== Homo sapiens TRIM35, E3 ubiquitin-protein ligase TRIM35 ==

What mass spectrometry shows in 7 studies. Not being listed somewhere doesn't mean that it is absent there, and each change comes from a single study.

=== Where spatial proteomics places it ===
nucleus — NCI-H1568 cells, NCI-H2009 cells

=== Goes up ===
human IMR90 lung fibroblasts | 8 uM Bortezomib (4 h) vs untreated, proliferative cells | quantified only in Prolif. + Bortezomib (n=4)
human IMR90 lung fibroblasts | 8 uM Bortezomib (4 h) vs untreated, senescent cells | 1.9-fold (n=4)
human OPM2 multiple myeloma cells | 100 nM carfilzomib (4 h) vs DMSO | 1.5-fold (n=3)
human OPM2 multiple myeloma cells | 3 nM carfilzomib (16 h) vs DMSO | 1.7-fold (n=3)

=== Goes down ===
human induced pluripotent stem cells 201B7 vs human dermal fibroblasts HDF1388 in culture | iPSC 201B7 vs parental dermal fibroblasts | quantified only in Fibroblasts (n=3)
lysosomes isolated by Lyso-IP from human K562 CRISPRi cells (total lysosomal extract) | ATP6V1E1 knockdown vs non-targeting control | 1.4-fold (n=3)
extracellular vesicles secreted by human MOLM-14 acute myeloid leukemia cells | 100 nM crenolanib vs DMSO control | 2.6-fold (n=3)
extracellular vesicles secreted by human MOLM-14 acute myeloid leukemia cells | 10 nM crenolanib plus 50 nM HPI-1 vs DMSO control | 1.6-fold (n=3)
human NCI-H1944 lung adenocarcinoma cells | IFN-γ (24 h) vs no IFN-γ, both with negative control siRNA | 1.3-fold (n=3)

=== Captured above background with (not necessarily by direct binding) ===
streptavidin pull-downs from human cells with doxycycline-induced NRAS Q61R expression after 14 days of senescence induction | 673A-MA probe pull-down vs DMSO no-probe control | quantified only in 673A-MA probe (n=4)